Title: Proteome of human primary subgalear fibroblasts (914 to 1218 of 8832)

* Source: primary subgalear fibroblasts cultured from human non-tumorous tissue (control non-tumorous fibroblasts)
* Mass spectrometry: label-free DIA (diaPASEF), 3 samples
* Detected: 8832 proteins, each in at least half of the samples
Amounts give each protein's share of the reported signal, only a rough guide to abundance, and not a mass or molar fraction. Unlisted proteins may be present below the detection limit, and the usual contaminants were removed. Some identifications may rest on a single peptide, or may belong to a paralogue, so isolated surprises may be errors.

914. SRP14 (Signal recognition particle 14 kDa protein) [P37108] — 240 ppm
915. CYCS (Cytochrome c) [P99999] — 240 ppm
916. OSTF1 (Osteoclast-stimulating factor 1) [Q92882] — 240 ppm
917. BAG2 (BAG family molecular chaperone regulator 2) [O95816] — 240 ppm
918. MCTS1 (Malignant T-cell-amplified sequence 1) [Q9ULC4] — 240 ppm
919. DPM1 (Dolichol-phosphate mannosyltransferase subunit 1) [O60762] — 240 ppm
920. PDCD4 (Programmed cell death protein 4) [Q53EL6] — 240 ppm
921. CYBRD1 (Plasma membrane ascorbate-dependent reductase CYBRD1) [Q53TN4] — 240 ppm
922. IFI16 (Gamma-interferon-inducible protein 16) [Q16666] — 240 ppm
923. DYNC1LI1 (Cytoplasmic dynein 1 light intermediate chain 1) [Q9Y6G9] — 240 ppm
924. PSMD5 (26S proteasome non-ATPase regulatory subunit 5) [Q16401] — 240 ppm
925. RUVBL2 (RuvB-like 2) [Q9Y230] — 240 ppm
926. P4HA1 (Prolyl 4-hydroxylase subunit alpha-1) [P13674] — 240 ppm
927. TXNL1 (Thioredoxin-like protein 1) [O43396] — 240 ppm
928. APEX1 (DNA repair nuclease/redox regulator APEX1) [P27695] — 240 ppm
929. MTAP (S-methyl-5'-thioadenosine phosphorylase) [Q13126] — 240 ppm
930. LRPAP1 (Alpha-2-macroglobulin receptor-associated protein) [P30533] — 230 ppm
931. MAP1A (Microtubule-associated protein 1A) [P78559] — 230 ppm
932. CMPK1 (UMP-CMP kinase) [P30085] — 230 ppm
933. MAP1LC3B2/MAP1LC3B (Microtubule-associated protein 1 light chain 3 beta 2) [A6NCE7] — 230 ppm
934. UQCRC1 (Cytochrome b-c1 complex subunit 1, mitochondrial) [P31930] — 230 ppm
935. RAB21 (Ras-related protein Rab-21) [Q9UL25] — 230 ppm
936. HSPH1 (Heat shock protein 105 kDa) [Q92598] — 230 ppm
937. RAB5B (Ras-related protein Rab-5B) [P61020] — 230 ppm
938. RPL27 (Large ribosomal subunit protein eL27) [P61353] — 230 ppm
939. GLRX3 (Glutaredoxin-3) [O76003] — 230 ppm
940. PRKAR2A (cAMP-dependent protein kinase type II-alpha regulatory subunit) [P13861] — 230 ppm
941. SEC11A (Signal peptidase complex catalytic subunit SEC11A) [P67812] — 230 ppm
942. ABHD14B (Putative protein-lysine deacylase ABHD14B) [Q96IU4] — 230 ppm
943. PA2G4 (Proliferation-associated protein 2G4) [Q9UQ80] — 230 ppm
944. ATP6V1E1 (V-type proton ATPase subunit E 1) [P36543] — 230 ppm
945. NDUFA4 (Cytochrome c oxidase subunit NDUFA4) [O00483] — 230 ppm
946. ICAM1 (Intercellular adhesion molecule 1) [P05362] — 230 ppm
947. ENG (Endoglin) [P17813] — 230 ppm
948. SNTB2 (Beta-2-syntrophin) [Q13425] — 230 ppm
949. EIF1AY (Eukaryotic translation initiation factor 1A, Y-chromosomal) [O14602] — 230 ppm
950. RPL26 (Large ribosomal subunit protein uL24) [P61254] — 230 ppm
951. MPDU1 (Mannose-P-dolichol utilization defect 1 protein) [O75352] — 230 ppm
952. SSB (Lupus La protein) [P05455] — 230 ppm
953. AK3 (GTP:AMP phosphotransferase AK3, mitochondrial) [Q9UIJ7] — 230 ppm
954. SAR1A (Small COPII coat GTPase SAR1A) [Q9NR31] — 230 ppm
955. PTMA (Prothymosin alpha) [P06454] — 230 ppm
956. SKP1 (S-phase kinase-associated protein 1) [P63208] — 230 ppm
957. EIF4G2 (Eukaryotic translation initiation factor 4 gamma 2) [P78344] — 230 ppm
958. SBDS (Ribosome maturation protein SBDS) [Q9Y3A5] — 230 ppm
959. TM9SF2 (Transmembrane 9 superfamily member 2) [Q99805] — 230 ppm
960. APMAP (Adipocyte plasma membrane-associated protein) [Q9HDC9] — 230 ppm
961. PGRMC2 (Membrane-associated progesterone receptor component 2) [O15173] — 230 ppm
962. YBX3 (Y-box-binding protein 3) [P16989] — 230 ppm
963. CYP1B1 (Cytochrome P450 1B1) [Q16678] — 230 ppm
964. ACADVL (Very long-chain specific acyl-CoA dehydrogenase, mitochondrial) [P49748] — 220 ppm
965. MACROH2A1 (Core histone macro-H2A.1) [O75367] — 220 ppm
966. RPL34 (Large ribosomal subunit protein eL34) [P49207] — 220 ppm
967. TOR1AIP1 (Torsin-1A-interacting protein 1) [Q5JTV8] — 220 ppm
968. MESD (LRP chaperone MESD) [Q14696] — 220 ppm
969. HEXA (Beta-hexosaminidase subunit alpha) [P06865] — 220 ppm
970. VASN (Vasorin) [Q6EMK4] — 220 ppm
971. PSMB7 (Proteasome subunit beta type-7) [Q99436] — 220 ppm
972. PALM2AKAP2 (PALM2-AKAP2 fusion protein) [Q9Y2D5] — 220 ppm
973. NDUFA13 (NADH dehydrogenase [ubiquinone] 1 alpha subcomplex subunit 13) [Q9P0J0] — 220 ppm
974. PTPA (Serine/threonine-protein phosphatase 2A activator) [Q15257] — 220 ppm
975. UFD1 (Ubiquitin recognition factor in ER-associated degradation protein 1) [Q92890] — 220 ppm
976. CDV3 (Protein CDV3 homolog) [Q9UKY7] — 220 ppm
977. STAM (Signal transducing adapter molecule 1) [Q92783] — 220 ppm
978. MANF (Mesencephalic astrocyte-derived neurotrophic factor) [P55145] — 220 ppm
979. S100A16 (Protein S100-A16) [Q96FQ6] — 220 ppm
980. GPS1 (COP9 signalosome complex subunit 1) [Q13098] — 220 ppm
981. CACYBP (Calcyclin-binding protein) [Q9HB71] — 220 ppm
982. SUMO3 (Small ubiquitin-related modifier 3) [P55854] — 220 ppm
983. LMNB2 (Lamin-B2) [Q03252] — 220 ppm
984. COX7A2 (Cytochrome c oxidase subunit 7A2, mitochondrial) [P14406] — 220 ppm
985. PEA15 (Astrocytic phosphoprotein PEA-15) [Q15121] — 220 ppm
986. SELENBP1 (Methanethiol oxidase) [Q13228] — 220 ppm
987. DIAPH1 (Protein diaphanous homolog 1) [O60610] — 220 ppm
988. ARAP1 (Arf-GAP with Rho-GAP domain, ANK repeat and PH domain-containing protein 1) [Q96P48] — 220 ppm
989. MTDH (Protein LYRIC) [Q86UE4] — 220 ppm
990. P4HA2 (Prolyl 4-hydroxylase subunit alpha-2) [O15460] — 220 ppm
991. TOMM6 (Mitochondrial import receptor subunit TOM6 homolog) [Q96B49] — 220 ppm
992. TFRC (Transferrin receptor protein 1) [P02786] — 220 ppm
993. H1-4 (Histone H1.4) [P10412] — 220 ppm
994. MAN2A1 (Alpha-mannosidase 2) [Q16706] — 220 ppm
995. DPP3 (Dipeptidyl peptidase 3) [Q9NY33] — 220 ppm
996. SEC24C (Protein transport protein Sec24C) [P53992] — 220 ppm
997. HUWE1 (E3 ubiquitin-protein ligase HUWE1) [Q7Z6Z7] — 220 ppm
998. EIF3F (Eukaryotic translation initiation factor 3 subunit F) [O00303] — 220 ppm
999. GNAI3 (Guanine nucleotide-binding protein G(i) subunit alpha-3) [P08754] — 220 ppm
1000. GNA11 (Guanine nucleotide-binding protein subunit alpha-11) [P29992] — 220 ppm
1001. GSS (Glutathione synthetase) [P48637] — 220 ppm
1002. MYD88 (Myeloid differentiation primary response protein MyD88) [Q99836] — 220 ppm
1003. ADH1B (All-trans-retinol dehydrogenase [NAD(+)] ADH1B) [P00325] — 220 ppm
1004. PCK2 (Phosphoenolpyruvate carboxykinase [GTP], mitochondrial) [Q16822] — 220 ppm
1005. SNX2 (Sorting nexin-2) [O60749] — 220 ppm
1006. CAP2 (Adenylyl cyclase-associated protein 2) [P40123] — 220 ppm
1007. XPO1 (Exportin-1) [O14980] — 220 ppm
1008. GNA13 (Guanine nucleotide-binding protein subunit alpha-13) [Q14344] — 220 ppm
1009. ALDH7A1 (Alpha-aminoadipic semialdehyde dehydrogenase) [P49419] — 220 ppm
1010. ABI1 (Abl interactor 1) [Q8IZP0] — 220 ppm
1011. DHCR7 (7-dehydrocholesterol reductase) [Q9UBM7] — 220 ppm
1012. SUPV3L1 (ATP-dependent RNA helicase SUPV3L1, mitochondrial) [Q8IYB8] — 210 ppm
1013. ARL1 (ADP-ribosylation factor-like protein 1) [P40616] — 210 ppm
1014. EIF4E (Eukaryotic translation initiation factor 4E) [P06730] — 210 ppm
1015. IDH2 (Isocitrate dehydrogenase [NADP], mitochondrial) [P48735] — 210 ppm
1016. ARL8A (ADP-ribosylation factor-like protein 8A) [Q96BM9] — 210 ppm
1017. ALDH3A2 (Aldehyde dehydrogenase family 3 member A2) [P51648] — 210 ppm
1018. AIMP2 (Aminoacyl tRNA synthase complex-interacting multifunctional protein 2) [Q13155] — 210 ppm
1019. EPS15 (Epidermal growth factor receptor substrate 15) [P42566] — 210 ppm
1020. EIF4B (Eukaryotic translation initiation factor 4B) [P23588] — 210 ppm
1021. SEC13 (Protein SEC13 homolog) [P55735] — 210 ppm
1022. NAXE (NAD(P)H-hydrate epimerase) [Q8NCW5] — 210 ppm
1023. ECHDC1 (Ethylmalonyl-CoA decarboxylase) [Q9NTX5] — 210 ppm
1024. FAM3C (Protein FAM3C) [Q92520] — 210 ppm
1025. CARMIL2 (Capping protein, Arp2/3 and myosin-I linker protein 2) [Q6F5E8] — 210 ppm
1026. SNX5 (Sorting nexin-5) [Q9Y5X3] — 210 ppm
1027. TMEM33 (Transmembrane protein 33) [P57088] — 210 ppm
1028. ETFB (Electron transfer flavoprotein subunit beta) [P38117] — 210 ppm
1029. ZNF592 (Zinc finger protein 592) [Q92610] — 210 ppm
1030. SH3GL1 (Endophilin-A2) [Q99961] — 210 ppm
1031. IDI1 (Isopentenyl-diphosphate Delta-isomerase 1) [Q13907] — 210 ppm
1032. COL1A2 (Collagen alpha-2(I) chain) [P08123] — 210 ppm
1033. PDLIM4 (PDZ and LIM domain protein 4) [P50479] — 210 ppm
1034. SRI (Sorcin) [P30626] — 210 ppm
1035. SUB1 (Activated RNA polymerase II transcriptional coactivator p15) [P53999] — 210 ppm
1036. AKR1C3 (Aldo-keto reductase family 1 member C3) [P42330] — 210 ppm
1037. DNAJC13 (DnaJ homolog subfamily C member 13) [O75165] — 210 ppm
1038. COPE (Coatomer subunit epsilon) [O14579] — 210 ppm
1039. DNAJB1 (DnaJ homolog subfamily B member 1) [P25685] — 210 ppm
1040. CLIP1 (CAP-Gly domain-containing linker protein 1) [P30622] — 210 ppm
1041. POGLUT3 (Protein O-glucosyltransferase 3) [Q7Z4H8] — 210 ppm
1042. MRPL41 (Large ribosomal subunit protein mL41) [Q8IXM3] — 210 ppm
1043. ENOPH1 (Enolase-phosphatase E1) [Q9UHY7] — 210 ppm
1044. ALDH2 (Aldehyde dehydrogenase, mitochondrial) [P05091] — 210 ppm
1045. AHSA1 (Activator of 90 kDa heat shock protein ATPase homolog 1) [O95433] — 210 ppm
1046. VARS1 (Valine--tRNA ligase) [P26640] — 210 ppm
1047. PRKAA1 (5'-AMP-activated protein kinase catalytic subunit alpha-1) [Q13131] — 210 ppm
1048. ATP6V1G1 (V-type proton ATPase subunit G 1) [O75348] — 210 ppm
1049. PALLD (Palladin) [Q8WX93] — 200 ppm
1050. QDPR (Dihydropteridine reductase) [P09417] — 200 ppm
1051. GOT1 (Aspartate aminotransferase, cytoplasmic) [P17174] — 200 ppm
1052. EIF3I (Eukaryotic translation initiation factor 3 subunit I) [Q13347] — 200 ppm
1053. DAP3 (Small ribosomal subunit protein mS29) [P51398] — 200 ppm
1054. SNRPD1 (Small nuclear ribonucleoprotein Sm D1) [P62314] — 200 ppm
1055. EIF4G1 (Eukaryotic translation initiation factor 4 gamma 1) [Q04637] — 200 ppm
1056. TMEM109 (Voltage-gated monoatomic cation channel TMEM109) [Q9BVC6] — 200 ppm
1057. EFHD2 (EF-hand domain-containing protein D2) [Q96C19] — 200 ppm
1058. ATP6V1H (V-type proton ATPase subunit H) [Q9UI12] — 200 ppm
1059. RRAGD (Ras-related GTP-binding protein D) [Q9NQL2] — 200 ppm
1060. POR (NADPH--cytochrome P450 reductase) [P16435] — 200 ppm
1061. KLC1 (Kinesin light chain 1) [Q07866] — 200 ppm
1062. MYDGF (Myeloid-derived growth factor) [Q969H8] — 200 ppm
1063. U2AF2 (Splicing factor U2AF 65 kDa subunit) [P26368] — 200 ppm
1064. CYFIP1 (Cytoplasmic FMR1-interacting protein 1) [Q7L576] — 200 ppm
1065. PNP (Purine nucleoside phosphorylase) [P00491] — 200 ppm
1066. TXNDC17 (Thioredoxin domain-containing protein 17) [Q9BRA2] — 200 ppm
1067. PDCD5 (Programmed cell death protein 5) [O14737] — 200 ppm
1068. IKBIP (Inhibitor of nuclear factor kappa-B kinase-interacting protein) [Q70UQ0] — 200 ppm
1069. MRPL12 (Large ribosomal subunit protein bL12m) [P52815] — 200 ppm
1070. G3BP1 (Ras GTPase-activating protein-binding protein 1) [Q13283] — 200 ppm
1071. STRAP (Serine-threonine kinase receptor-associated protein) [Q9Y3F4] — 200 ppm
1072. NDUFAB1 (Acyl carrier protein, mitochondrial) [O14561] — 200 ppm
1073. COX6B1 (Cytochrome c oxidase subunit 6B1) [P14854] — 200 ppm
1074. NIT2 (Omega-amidase NIT2) [Q9NQR4] — 200 ppm
1075. DYNC1I2 (Cytoplasmic dynein 1 intermediate chain 2) [Q13409] — 200 ppm
1076. NDUFS2 (NADH dehydrogenase [ubiquinone] iron-sulfur protein 2, mitochondrial) [O75306] — 200 ppm
1077. SNRPF (Small nuclear ribonucleoprotein F) [P62306] — 200 ppm
1078. FLII (Protein flightless-1 homolog) [Q13045] — 200 ppm
1079. ERAP1 (Endoplasmic reticulum aminopeptidase 1) [Q9NZ08] — 200 ppm
1080. CPNE3 (Copine-3) [O75131] — 200 ppm
1081. ASAH1 (Acid ceramidase) [Q13510] — 200 ppm
1082. RECK (Reversion-inducing cysteine-rich protein with Kazal motifs) [O95980] — 200 ppm
1083. CNPY2 (Protein canopy homolog 2) [Q9Y2B0] — 200 ppm
1084. PSMD4 (26S proteasome non-ATPase regulatory subunit 4) [P55036] — 200 ppm
1085. SMAD1 (Mothers against decapentaplegic homolog 1) [Q15797] — 200 ppm
1086. PDLIM1 (PDZ and LIM domain protein 1) [O00151] — 200 ppm
1087. LETM1 (Mitochondrial proton/calcium exchanger protein) [O95202] — 200 ppm
1088. C2CD5 (C2 domain-containing protein 5) [Q86YS7] — 190 ppm
1089. PSMD13 (26S proteasome non-ATPase regulatory subunit 13) [Q9UNM6] — 190 ppm
1090. UBR4 (E3 ubiquitin-protein ligase UBR4) [Q5T4S7] — 190 ppm
1091. NDUFB6 (NADH dehydrogenase [ubiquinone] 1 beta subcomplex subunit 6) [O95139] — 190 ppm
1092. EPB41L3 (Band 4.1-like protein 3) [Q9Y2J2] — 190 ppm
1093. ARNT2 (Aryl hydrocarbon receptor nuclear translocator 2) [Q9HBZ2] — 190 ppm
1094. AHCYL1 (S-adenosylhomocysteine hydrolase-like protein 1) [O43865] — 190 ppm
1095. EEF1E1 (Eukaryotic translation elongation factor 1 epsilon-1) [O43324] — 190 ppm
1096. PREX1 (Phosphatidylinositol 3,4,5-trisphosphate-dependent Rac exchanger 1 protein) [Q8TCU6] — 190 ppm
1097. VPS4B (Vacuolar protein sorting-associated protein 4B) [O75351] — 190 ppm
1098. NDUFB9 (NADH dehydrogenase [ubiquinone] 1 beta subcomplex subunit 9) [Q9Y6M9] — 190 ppm
1099. ETHE1 (Persulfide dioxygenase ETHE1, mitochondrial) [O95571] — 190 ppm
1100. APOL2 (Apolipoprotein L2) [Q9BQE5] — 190 ppm
1101. TWF2 (Twinfilin-2) [Q6IBS0] — 190 ppm
1102. MYH11 (Myosin-11) [P35749] — 190 ppm
1103. TAX1BP3 (Tax1-binding protein 3) [O14907] — 190 ppm
1104. DYNC2H1 (Cytoplasmic dynein 2 heavy chain 1) [Q8NCM8] — 190 ppm
1105. ARF5 (ADP-ribosylation factor 5) [P84085] — 190 ppm
1106. AP2A2 (AP-2 complex subunit alpha-2) [O94973] — 190 ppm
1107. H1-2 (Histone H1.2) [P16403] — 190 ppm
1108. KRT20 (Keratin, type I cytoskeletal 20) [P35900] — 190 ppm
1109. TPP2 (Tripeptidyl-peptidase 2) [P29144] — 190 ppm
1110. ERO1A (ERO1-like protein alpha) [Q96HE7] — 190 ppm
1111. SYNE2 (Nesprin-2) [Q8WXH0] — 190 ppm
1112. NBAS (NBAS subunit of NRZ tethering complex) [A2RRP1] — 190 ppm
1113. CCPG1 (Cell cycle progression protein 1) [Q9ULG6] — 190 ppm
1114. DNAJA2 (DnaJ homolog subfamily A member 2) [O60884] — 190 ppm
1115. SUCLG1 (Succinate--CoA ligase [ADP/GDP-forming] subunit alpha, mitochondrial) [P53597] — 190 ppm
1116. CRAT (Carnitine O-acetyltransferase) [P43155] — 190 ppm
1117. IGF2R (Cation-independent mannose-6-phosphate receptor) [P11717] — 190 ppm
1118. UBXN4 (UBX domain-containing protein 4) [Q92575] — 190 ppm
1119. HGS (Hepatocyte growth factor-regulated tyrosine kinase substrate) [O14964] — 190 ppm
1120. STAT2 (Signal transducer and activator of transcription 2) [P52630] — 190 ppm
1121. PREP (Prolyl endopeptidase) [P48147] — 190 ppm
1122. TMPO (Lamina-associated polypeptide 2, isoform alpha) [P42166] — 190 ppm
1123. UBE2D2 (Ubiquitin-conjugating enzyme E2 D2) [P62837] — 190 ppm
1124. FKBP11 (Peptidyl-prolyl cis-trans isomerase FKBP11) [Q9NYL4] — 190 ppm
1125. RAB23 (Ras-related protein Rab-23) [Q9ULC3] — 190 ppm
1126. PLOD3 (Multifunctional procollagen lysine hydroxylase and glycosyltransferase LH3) [O60568] — 190 ppm
1127. COX5A (Cytochrome c oxidase subunit 5A, mitochondrial) [P20674] — 190 ppm
1128. TUBA4A (Tubulin alpha-4A chain) [P68366] — 190 ppm
1129. PPP2R5D (Serine/threonine-protein phosphatase 2A 56 kDa regulatory subunit delta isoform) [Q14738] — 190 ppm
1130. NFRKB (Nuclear factor related to kappa-B-binding protein) [Q6P4R8] — 190 ppm
1131. PAFAH1B3 (Platelet-activating factor acetylhydrolase IB subunit alpha1) [Q15102] — 190 ppm
1132. GNA14 (Guanine nucleotide-binding protein subunit alpha-14) [O95837] — 180 ppm
1133. ELMO2 (Engulfment and cell motility protein 2) [Q96JJ3] — 180 ppm
1134. DNM2 (Dynamin-2) [P50570] — 180 ppm
1135. PSMD8 (26S proteasome non-ATPase regulatory subunit 8) [P48556] — 180 ppm
1136. RHOG (Rho-related GTP-binding protein RhoG) [P84095] — 180 ppm
1137. C3orf33 (Protein C3orf33) [Q6P1S2] — 180 ppm
1138. MLEC (Malectin) [Q14165] — 180 ppm
1139. CAVIN2 (Caveolae-associated protein 2) [O95810] — 180 ppm
1140. SRSF6 (Serine/arginine-rich splicing factor 6) [Q13247] — 180 ppm
1141. COL2A1 (Collagen alpha-1(II) chain) [P02458] — 180 ppm
1142. GSPT1 (Eukaryotic peptide chain release factor GTP-binding subunit ERF3A) [P15170] — 180 ppm
1143. NTM (Neurotrimin) [Q9P121] — 180 ppm
1144. MMP2 (72 kDa type IV collagenase) [P08253] — 180 ppm
1145. SSBP1 (Single-stranded DNA-binding protein, mitochondrial) [Q04837] — 180 ppm
1146. MBOAT7 (Membrane-bound acylglycerophosphatidylinositol O-acyltransferase MBOAT7) [Q96N66] — 180 ppm
1147. FKBP3 (Peptidyl-prolyl cis-trans isomerase FKBP3) [Q00688] — 180 ppm
1148. ATP6AP2 (Renin receptor) [O75787] — 180 ppm
1149. NDUFV1 (NADH dehydrogenase [ubiquinone] flavoprotein 1, mitochondrial) [P49821] — 180 ppm
1150. BLVRA (Biliverdin reductase A) [P53004] — 180 ppm
1151. TGFBR3 (Transforming growth factor beta receptor type 3) [Q03167] — 180 ppm
1152. SWAP70 (Switch-associated protein 70) [Q9UH65] — 180 ppm
1153. PPIC (Peptidyl-prolyl cis-trans isomerase C) [P45877] — 180 ppm
1154. PLOD1 (Procollagen-lysine,2-oxoglutarate 5-dioxygenase 1) [Q02809] — 180 ppm
1155. SERPINB1 (Leukocyte elastase inhibitor) [P30740] — 180 ppm
1156. GFPT1 (Glutamine--fructose-6-phosphate aminotransferase [isomerizing] 1) [Q06210] — 180 ppm
1157. PRAF2 (PRA1 family protein 2) [O60831] — 180 ppm
1158. NDUFA12 (NADH dehydrogenase [ubiquinone] 1 alpha subcomplex subunit 12) [Q9UI09] — 180 ppm
1159. SEC24D (Protein transport protein Sec24D) [O94855] — 180 ppm
1160. PSMD14 (26S proteasome non-ATPase regulatory subunit 14) [O00487] — 180 ppm
1161. FAM120A (Constitutive coactivator of PPAR-gamma-like protein 1) [Q9NZB2] — 180 ppm
1162. DDB1 (DNA damage-binding protein 1) [Q16531] — 180 ppm
1163. PFDN6 (Prefoldin subunit 6) [O15212] — 180 ppm
1164. DYNC1LI2 (Cytoplasmic dynein 1 light intermediate chain 2) [O43237] — 180 ppm
1165. C11orf68 (UPF0696 protein C11orf68) [Q9H3H3] — 180 ppm
1166. CTSA (Lysosomal protective protein) [P10619] — 180 ppm
1167. RAB8A (Ras-related protein Rab-8A) [P61006] — 180 ppm
1168. HARS1 (Histidine--tRNA ligase, cytoplasmic) [P12081] — 180 ppm
1169. FLOT2 (Flotillin-2) [Q14254] — 180 ppm
1170. ACTA1 (Actin, alpha skeletal muscle) [P68133] — 180 ppm
1171. IMPDH2 (Inosine-5'-monophosphate dehydrogenase 2) [P12268] — 180 ppm
1172. PPP3CB (Serine/threonine-protein phosphatase 2B catalytic subunit beta isoform) [P16298] — 180 ppm
1173. HADH (Hydroxyacyl-coenzyme A dehydrogenase, mitochondrial) [Q16836] — 180 ppm
1174. CPT1A (Carnitine O-palmitoyltransferase 1, liver isoform) [P50416] — 180 ppm
1175. EIF2S2 (Eukaryotic translation initiation factor 2 subunit 2) [P20042] — 180 ppm
1176. NOMO2 (BOS complex subunit NOMO2) [Q5JPE7] — 180 ppm
1177. RDH11 (Retinol dehydrogenase 11) [Q8TC12] — 180 ppm
1178. SLC25A11 (Mitochondrial 2-oxoglutarate/malate carrier protein) [Q02978] — 180 ppm
1179. RAB18 (Ras-related protein Rab-18) [Q9NP72] — 180 ppm
1180. CTSL (Procathepsin L) [P07711] — 180 ppm
1181. IGF2BP2 (Insulin-like growth factor 2 mRNA-binding protein 2) [Q9Y6M1] — 180 ppm
1182. SPG21 (Maspardin) [Q9NZD8] — 180 ppm
1183. SRPRB (Signal recognition particle receptor subunit beta) [Q9Y5M8] — 180 ppm
1184. TOLLIP (Toll-interacting protein) [Q9H0E2] — 180 ppm
1185. SDHA (Succinate dehydrogenase [ubiquinone] flavoprotein subunit, mitochondrial) [P31040] — 180 ppm
1186. GATD3 (Glutamine amidotransferase-like class 1 domain-containing protein 3, mitochondrial) [P0DPI2] — 180 ppm
1187. MAVS (Mitochondrial antiviral-signaling protein) [Q7Z434] — 180 ppm
1188. CD248 (Endosialin) [Q9HCU0] — 180 ppm
1189. FERMT1 (Fermitin family homolog 1) [Q9BQL6] — 180 ppm
1190. CTNNA1 (Catenin alpha-1) [P35221] — 180 ppm
1191. CEMIP (Cell migration-inducing and hyaluronan-binding protein) [Q8WUJ3] — 170 ppm
1192. NOL11 (Nucleolar protein 11) [Q9H8H0] — 170 ppm
1193. GORASP2 (Golgi reassembly-stacking protein 2) [Q9H8Y8] — 170 ppm
1194. MOB4 (MOB-like protein phocein) [Q9Y3A3] — 170 ppm
1195. SACM1L (Phosphatidylinositol-3-phosphatase SAC1) [Q9NTJ5] — 170 ppm
1196. STX12 (Syntaxin-12) [Q86Y82] — 170 ppm
1197. SH3KBP1 (SH3 domain-containing kinase-binding protein 1) [Q96B97] — 170 ppm
1198. LSM5 (U6 snRNA-associated Sm-like protein LSm5) [Q9Y4Y9] — 170 ppm
1199. WDFY1 (WD repeat and FYVE domain-containing protein 1) [Q8IWB7] — 170 ppm
1200. OLA1 (Obg-like ATPase 1) [Q9NTK5] — 170 ppm
1201. TSN (Translin) [Q15631] — 170 ppm
1202. ALDOC (Fructose-bisphosphate aldolase C) [P09972] — 170 ppm
1203. CLPB (Mitochondrial disaggregase) [Q9H078] — 170 ppm
1204. ADRM1 (Proteasomal ubiquitin receptor ADRM1) [Q16186] — 170 ppm
1205. DDX17 (Probable ATP-dependent RNA helicase DDX17) [Q92841] — 170 ppm
1206. SNRPB/SNRPN (Small nuclear ribonucleoprotein-associated proteins B and B') [P14678] — 170 ppm
1207. TM9SF3 (Transmembrane 9 superfamily member 3) [Q9HD45] — 170 ppm
1208. EIF5B (Eukaryotic translation initiation factor 5B) [O60841] — 170 ppm
1209. HDGFL2 (Hepatoma-derived growth factor-related protein 2) [Q7Z4V5] — 170 ppm
1210. SCAMP3 (Secretory carrier-associated membrane protein 3) [O14828] — 170 ppm
1211. GSR (Glutathione reductase, mitochondrial) [P00390] — 170 ppm
1212. TPR (Nucleoprotein TPR) [P12270] — 170 ppm
1213. PURA (Transcriptional activator protein Pur-alpha) [Q00577] — 170 ppm
1214. IDH3A (Isocitrate dehydrogenase [NAD] subunit alpha, mitochondrial) [P50213] — 170 ppm
1215. SUCLG2 (Succinate--CoA ligase [GDP-forming] subunit beta, mitochondrial) [Q96I99] — 170 ppm
1216. SPTLC1 (Serine palmitoyltransferase 1) [O15269] — 170 ppm
1217. CHP1 (Calcineurin B homologous protein 1) [Q99653] — 170 ppm
1218. PLEKHO2 (Pleckstrin homology domain-containing family O member 2) [Q8TD55] — 170 ppm